== Spi1 (Transcription factor PU.1), Mus musculus [P17433] ==

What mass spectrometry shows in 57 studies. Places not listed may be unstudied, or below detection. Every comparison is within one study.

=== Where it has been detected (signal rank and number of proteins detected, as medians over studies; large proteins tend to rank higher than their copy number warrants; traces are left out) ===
- liver-recruited macrophages | no. 970 of 4600 (1 study)
- femur | no. 1200 of 6200 (1 study)
- blood myeloid cells | no. 1200 of 6000 (1 study)
- pelvis | no. 1300 of 6100 (1 study)
- forearm bone | no. 1400 of 6400 (1 study)
- Hoxb8-derived neutrophils | no. 1200 of 3900 (1 study)
- microglia | no. 1600 of 6300 (7 studies, 1100 to 2500)
- synovial fluid | no. 930 of 2000 (1 study)
- bone marrow neutrophils | no. 1400 of 4100 (2 studies, 1300 to 1400)
- bone marrow inflammatory monocytes | no. 1800 of 6700 (1 study)
- N9 microglia | no. 1800 of 6300 (1 study)
- AML cells | no. 2100 of 5600 (1 study)
- Hoxb8-derived macrophages | no. 2100 of 5100 (2 studies, 1300 to 2900)
- IMG microglial cells | no. 2600 of 7700 (2 studies, 2200 to 3100)
- peritoneal macrophages | no. 2500 of 6800 (1 study)
- Hoxb8 progenitor cells | no. 2100 of 4800 (1 study)
- spinal cord macrophages | no. 2900 of 8400 (1 study)
- bone marrow-derived macrophages | no. 2500 of 6300 (5 studies, 2400 to 4300)
- J774A.1 cells | no. 2600 of 5900 (1 study)
- calvaria | no. 2300 of 4600 (1 study)
- lung neutrophils | no. 2200 of 4000 (2 studies)
- lineage-negative bone marrow cells | no. 2200 of 4000 (1 study)
- splenic red pulp macrophages | no. 2900 of 6400 (1 study)
- bone marrow monocytes | no. 2400 of 4100 (1 study)
- cultured microglia | no. 3300 of 7000 (1 study)
- RAW264.7 cells | no. 3000 of 5500 (2 studies, 2700 to 3300)
- immortalized bone marrow-derived macrophages | no. 3000 of 5100 (3 studies, 1900 to 3700)
- spleen | no. 3800 of 8300 (5 studies, 2000 to 5200)
- immortalized macrophages | no. 3000 of 4900 (1 study)
- hematopoietic progenitor cells | no. 3500 of 6600 (1 study)
- BMA3.1A7 cells | no. 3300 of 5500 (1 study)
- spleen B cells | no. 3600 of 5900 (2 studies, 3400 to 3700)
- blood progenitor cells | no. 4300 of 8300 (1 study)
- CD8+ T cells | no. 4200 of 7700 (1 study)
- gonadal white adipocytes | no. 4400 of 7600 (1 study)
- B cells | no. 4000 of 6000 (1 study)
- BV-2 cells | no. 4100 of 6200 (3 studies, 2900 to 4600)
- activated B cells | no. 4800 of 7800 (2 studies, 4400 to 5200)

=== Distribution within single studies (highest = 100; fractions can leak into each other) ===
- microglia 100, cultured microglia 18, BV-2 cells 7

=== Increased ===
- rapamycin vs no rapamycin, both with anti-IgM + anti-CD40 + IL-4 [primary B cells from mouse lymph nodes, activated in culture]: 4-fold (n=3)
- day 4 neutrophils vs day 0 progenitors, control cells [neutrophils differentiated from mouse Hoxb8 cells for 4 days vs mouse Hoxb8 cell-derived progenitors, before differentiation]: 2.3-fold (n=3)
- LPS (6 h) vs untreated, in MARCKS knockout cells [immortalized mouse macrophages with CRISPR MARCKS knockout]: 2.1-fold (n=3)
- CDAHFD vs regular chow [liver of mice]: 1.7-fold (n=6)
- bleomycin-induced fibrosis at day 28 vs healthy day 0 [lung tissue of mice]: 1.9-fold (n=4)
- imiquimod with vehicle gel vs vehicle gel only [back skin of adult mice]: 2.2-fold (n=6)
- 4 weeks vs 1 week of age [spleen of C57BL/6J mice]: 1.7-fold (n=10)

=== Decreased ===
- activated vs naive [primary B cells from mouse lymph nodes]: 10-fold (n=3)
- LPS and IL-4 (24 h) vs naive [CD19+ B cells sorted from lymph nodes of adult C57BL/6 mice]: 2.7-fold (n=3)
- anti-CD40 (40 h) vs naive [B cells purified from lymph nodes of adult C57BL/6 mice]: 1.6-fold (n=3)
- anti-CD40 + IL-4 (40 h) vs naive [B cells purified from lymph nodes of adult C57BL/6 mice]: 4-fold (n=3)
- anti-IgM (40 h) vs naive [B cells purified from lymph nodes of adult C57BL/6 mice]: 4.6-fold (n=3)
- anti-IgM + anti-CD40 (40 h) vs naive [B cells purified from lymph nodes of adult C57BL/6 mice]: 5.7-fold (n=3); this study has 2 more such comparisons
- Mycobacterium tuberculosis infection (MOI 5, 24 h) vs uninfected [J774.2 mouse macrophage cells]: 1.7-fold (n=3)
- IgE, IL-4 and IL-33 vs untreated [cultured primary mouse mast cells]: 2.1-fold (n=4)
- IFN-γ and LPS (24 h) vs untreated [mouse RAW264.7 macrophage cell line]: 3.1-fold (n=3, technical repeats)
- zileuton vs vehicle gel, both with imiquimod [back skin of adult mice]: 2.1-fold (n=6)
- cligosiban vs vehicle gel, both with imiquimod [back skin of adult mice]: 1.6-fold (n=6)
- anti-IL-17RA antibody vs vehicle gel, both with imiquimod [back skin of adult mice]: 1.6-fold (n=6)

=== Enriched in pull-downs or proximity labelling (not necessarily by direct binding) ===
- double-stranded ISD vs single-stranded ISD DNA [nucleic acid affinity pull-downs from lysates of mouse RAW 264.7 macrophages]: 4.2-fold (n=4)

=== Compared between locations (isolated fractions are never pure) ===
- pDC vs cDC1 [Mus musculus]: 2.7-fold lower (n=4)
- pDC vs cDC2 [Mus musculus]: 2.7-fold lower (n=4)